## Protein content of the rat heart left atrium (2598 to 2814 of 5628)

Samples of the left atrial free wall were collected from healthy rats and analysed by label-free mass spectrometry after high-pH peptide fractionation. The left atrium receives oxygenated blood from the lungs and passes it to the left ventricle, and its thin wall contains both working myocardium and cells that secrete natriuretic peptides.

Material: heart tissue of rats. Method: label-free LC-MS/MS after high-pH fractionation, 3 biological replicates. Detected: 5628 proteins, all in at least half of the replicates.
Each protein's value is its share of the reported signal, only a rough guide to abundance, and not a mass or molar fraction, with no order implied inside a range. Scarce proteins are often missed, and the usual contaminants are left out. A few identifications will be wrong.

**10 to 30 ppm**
Gene,Description
"""MARCH5""",septin 4
Abcc1,"ATP-binding cassette, subfamily C (CFTR/MRP), member 1"
Abcf2,"ATP-binding cassette, subfamily F (GCN20), member 2"
Abr,active BCR-related
Acox3,"acyl-CoA oxidase 3, pristanoyl"
Adam10,ADAM metallopeptidase domain 10
Add2,adducin 2 (beta)
Agpat5,1-acylglycerol-3-phosphate O-acyltransferase 5
Agxt2l2,alanine--glyoxylate aminotransferase 2-like 2-like
Amt,aminomethyltransferase
Anks1a,ankyrin repeat and sterile alpha motif domain containing 1A
Ano6,anoctamin 6
Ap2s1,"adaptor-related protein complex 2, sigma 1 subunit"
Apip,APAF1 interacting protein
Arf5,ADP-ribosylation factor 5
Arhgap35,Rho GTPase activating protein 35
Asb2,ankyrin repeat and SOCS box-containing 2
Asl,argininosuccinate lyase
Bdh2,"3-hydroxybutyrate dehydrogenase, type 2"
C1H10orf76,similar to 9130011E15Rik protein
C1r,"complement component 1, r subcomponent"
C9orf72,Guanine nucleotide exchange factor C9orf72 homolog
Car14,carbonic anhydrase 14
Ccdc90b,"Coiled-coil domain-containing protein 90B, mitochondrial"
Ccny,cyclin Y
Cdc5l,Cell division cycle 5-like protein
Cecr5,"cat eye syndrome chromosome region, candidate 5"
Celf1,"CUGBP, Elav-like family member 1"
Chmp4bl1,charged multivesicular body protein 4B
Coa3,cytochrome C oxidase assembly factor 3
Cog2,component of oligomeric golgi complex 2
Cpne1,Copine-1
Crocc,"ciliary rootlet coiled-coil, rootletin"
Ctgf,connective tissue growth factor
Dcaf8,DDB1 and CUL4 associated factor 8
Dctn6,dynactin 6
Ddx42,DEAD (Asp-Glu-Ala-Asp) box helicase 42
Denr,density-regulated protein
Dffa,"DNA fragmentation factor, alpha subunit"
Diablo,"diablo, IAP-binding mitochondrial protein"
Dkc1,"dyskeratosis congenita 1, dyskerin"
Dmxl1,Dmx-like 1
Dnajc10,DnaJ homolog subfamily C member 10
Dnajc19,"DnaJ (Hsp40) homolog, subfamily C, member 19"
Dnajc5,DnaJ homolog subfamily C member 5
Dnajc7,"DnaJ (Hsp40) homolog, subfamily C, member 7"
Dscr3,Down syndrome critical region gene 3
Edf1,endothelial differentiation-related factor 1
Ednra,endothelin receptor type A
Eif4g3,"eukaryotic translation initiation factor 4 gamma, 3"
Elp2,Elongator complex protein 2
Emd,emerin
Enpp1,ectonucleotide pyrophosphatase/phosphodiesterase 1
ENSRNOG00000008840,similar to motile sperm domain containing 1
ENSRNOG00000045728,hypothetical protein LOC100360726
ENSRNOG00000046022,methylosome protein 50-like
ENSRNOG00000046420,Uncharacterized protein
Epm2a,"epilepsy, progressive myoclonus type 2A"
Eps8,epidermal growth factor receptor pathway substrate 8
Etl4,enhancer trap locus 4
Exoc2,exocyst complex component 2
Exoc5,Exocyst complex component 5
Fadd,Fas (TNFRSF6)-associated via death domain
Fam49a,"family with sequence similarity 49, member A"
Fbln2,fibulin 2
Fdps,farnesyl diphosphate synthase
Fmc1,Protein FMC1 homolog
Fnta,"farnesyltransferase, CAAX box, alpha"
Foxred1,FAD-dependent oxidoreductase domain containing 1
Fundc1,FUN14 domain-containing protein 1
Fxr2,"fragile X mental retardation, autosomal homolog 2"
Gatb,PET112-like (yeast)
Get4,golgi to ER traffic protein 4 homolog (S. cerevisiae)
Ghitm,growth hormone inducible transmembrane protein
Gna13,"guanine nucleotide binding protein (G protein), alpha 13"
Gnas,GNAS complex locus
Gnb3,Guanine nucleotide-binding protein G(I)/G(S)/G(T) subunit beta-3
Golga5,golgin A5
Grhpr,glyoxylate reductase/hydroxypyruvate reductase
Gsdmd,gasdermin D
Gtpbp3,"5-taurinomethyluridine-[tRNA] synthase subunit GTPB3, mitochondrial"
Hacd1,"protein tyrosine phosphatase-like (proline instead of catalytic arginine), member a"
Hacd3,hypothetical protein LOC100365676
Hmgcs2,"Hydroxymethylglutaryl-CoA synthase, mitochondrial"
Hnrnph3,heterogeneous nuclear ribonucleoprotein H3 (2H9)
Hopx,HOP homeobox
Ica1,islet cell autoantigen 1
Igtp,interferon gamma induced GTPase
Ilvbl,ilvB (bacterial acetolactate synthase)-like
Impa2,inositol (myo)-1(or 4)-monophosphatase 2
Isyna1,Inositol-3-phosphate synthase 1
Itpr3,"inositol 1,4,5-trisphosphate receptor, type 3"
Jak1,Janus kinase 1
Kctd12b,similar to potassium channel tetramerisation domain containing 12b
Kif1c,kinesin family member 1C
Klc2,kinesin light chain 2
Lbr,lamin B receptor
Limd1,LIM domain-containing protein 1
Lpin1,lipin 1
Lsm3,"LSM3 homolog, U6 small nuclear RNA associated (S. cerevisiae)"
Magi3,"membrane associated guanylate kinase, WW and PDZ domain containing 3"
Man2a2,"mannosidase, alpha, class 2A, member 2"
Map2k3,dual specificity mitogen-activated protein kinase kinase 3-like
Mapk12,Mitogen-activated protein kinase 12
Mcu,mitochondrial calcium uniporter
Micu1,calcium binding atopy-related autoantigen 1
Mpp6,"membrane protein, palmitoylated 6 (MAGUK p55 subfamily member 6)"
Mrpl10,Large ribosomal subunit protein uL10m
Mrpl14,mitochondrial ribosomal protein L14
Mrpl21,mitochondrial ribosomal protein L21
Mrpl40,Large ribosomal subunit protein mL40
Mrpl58,immature colon carcinoma transcript 1
Mrps16,mitochondrial ribosomal protein S16
Mrps17,mitochondrial ribosomal protein S17
Mrps26,mitochondrial ribosomal protein S26
Mrps6,mitochondrial ribosomal protein S6
Msra,methionine sulfoxide reductase A
Mt-co1,Cytochrome c oxidase subunit 1
Mtif2,mitochondrial translational initiation factor 2
Mybbp1a,MYB binding protein (P160) 1a
Mycbp,Myc binding protein
Myg1,MYG1 exonuclease
Naa10,"N(alpha)-acetyltransferase 10, NatA catalytic subunit"
Nagk,N-acetylglucosamine kinase
Ndrg1,Protein NDRG1
Nedd8,Ubiquitin-like protein NEDD8
Nos3,"nitric oxide synthase 3, endothelial cell"
Nt5c3b,7-methylguanosine phosphate-specific 5'-nucleotidase
Nudcd3,NudC domain containing 3
Nudt21,Cleavage and polyadenylation specificity factor subunit 5
Nudt9,"ADP-ribose pyrophosphatase, mitochondrial"
Nup205,nucleoporin 205
Otud6b,OTU domain containing 6B
Paip1,poly(A) binding protein interacting protein 1
Pcbd1,pterin-4 alpha-carbinolamine dehydratase/dimerization cofactor of hepatocyte nuclear factor 1 alpha
Pcna,Proliferating cell nuclear antigen
Pcnp,PEST proteolytic signal-containing nuclear protein
Pdcd6,Programmed cell death protein 6
Phgdh,phosphoglycerate dehydrogenase
Pip4k2b,Phosphatidylinositol 5-phosphate 4-kinase type-2 beta
Pm20d2,peptidase M20 domain containing 2
Polb,"polymerase (DNA directed), beta"
Pon2,paraoxonase 2
Ppcs,phosphopantothenoylcysteine synthetase
Ppip5k2,diphosphoinositol pentakisphosphate kinase 2
Ppme1,Protein phosphatase methylesterase 1
Ppox,protoporphyrinogen oxidase
Ppp2r5c,"protein phosphatase 2, regulatory subunit B, gamma"
Ppt1,palmitoyl-protein thioesterase 1
Preb,prolactin regulatory element binding
Prkdc,"protein kinase, DNA activated, catalytic polypeptide"
Prkg1,"protein kinase, cGMP-dependent, type 1"
Prkra,"protein kinase, interferon inducible double stranded RNA dependent activator"
Prpf40a,PRP40 pre-mRNA processing factor 40 homolog A (S. cerevisiae)
Prrc1,proline-rich coiled-coil 1
Psmb10,"proteasome (prosome, macropain) subunit, beta type 10"
Psmf1,Proteasome inhibitor PI31 subunit
Ptk2,protein tyrosine kinase 2
Pycs,"aldehyde dehydrogenase 18 family, member A1"
Pygl,"Glycogen phosphorylase, liver form"
Qrsl1,"Glutamyl-tRNA(Gln) amidotransferase subunit A, mitochondrial"
Rad21,RAD21 homolog (S. pombe)
Rbbp6,retinoblastoma binding protein 6
Rbbp9,retinoblastoma binding protein 9
Rer1,retention in endoplasmic reticulum sorting receptor 1
Rmdn3,Regulator of microtubule dynamics protein 3
Rpa1,replication protein A1
Rprd1b,regulation of nuclear pre-mRNA domain containing 1B
Sacs,sacsin molecular chaperone
Samhd1,"SAM domain and HD domain, 1"
Scamp2,secretory carrier membrane protein 2
Sco1,SCO1 cytochrome c oxidase assembly protein
Sdcbp,syndecan binding protein
Sdhd,"Succinate dehydrogenase [ubiquinone] cytochrome b small subunit, mitochondrial"
Sdr39u1,"short chain dehydrogenase/reductase family 39U, member 1"
Sec63,SEC63 homolog (S. cerevisiae)
Sfxn3,sideroflexin 3
Sgpl1,sphingosine-1-phosphate lyase 1
Slain2,"SLAIN motif family, member 2"
Slc12a2,"solute carrier family 12 (sodium/potassium/chloride transporter), member 2"
Smu1,smu-1 suppressor of mec-8 and unc-52 homolog (C. elegans)
Snf8,Vacuolar-sorting protein SNF8
Srp14,signal recognition particle 14
Ssr3,"signal sequence receptor, gamma"
Stk24,serine/threonine kinase 24
Sub1,SUB1 homolog (S. cerevisiae)
Synj1,Synaptojanin-1
Sypl1,synaptophysin-like 1
Tango2,transport and golgi organization 2 homolog (Drosophila)
Tbc1d15,"TBC1 domain family, member 15"
Tbce,Tubulin-specific chaperone E
Tbl2,transducin (beta)-like 2
Tcerg1,transcription elongation regulator 1
Tcof1,Treacher Collins-Franceschetti syndrome 1
Tesc,tescalcin
Tial1,Tia1 cytotoxic granule-associated RNA binding protein-like 1
Timm29,similar to hypothetical protein BC011833
Tmed5,transmembrane emp24 protein transport domain containing 5
Tmem263,transmembrane protein 263
Tns2,tensin like C1 domain containing phosphatase (tensin 2)
Tprg1l,tumor protein p63 regulated 1-like
Tra2b,transformer 2 beta homolog (Drosophila)
Trappc3,trafficking protein particle complex 3
Trim63,E3 ubiquitin-protein ligase TRIM63
Trip12,thyroid hormone receptor interactor 12
Tsnax,Translin-associated protein X
Ube2g1,Ubiquitin-conjugating enzyme E2 G1
Ube2v2,ubiquitin-conjugating enzyme E2 variant 2
Ube4a,ubiquitination factor E4A
Ubr1,ubiquitin protein ligase E3 component n-recognin 1
Uqcc1,ubiquinol-cytochrome c reductase complex assembly factor 1
Usp10,ubiquitin specific peptidase 10
Usp19,ubiquitin specific peptidase 19
Vat1l,vesicle amine transport 1-like
Vps28,vacuolar protein sorting 28 homolog (S. cerevisiae)
Zbtb20,zinc finger and BTB domain containing 20
Zfp207,zinc finger protein 207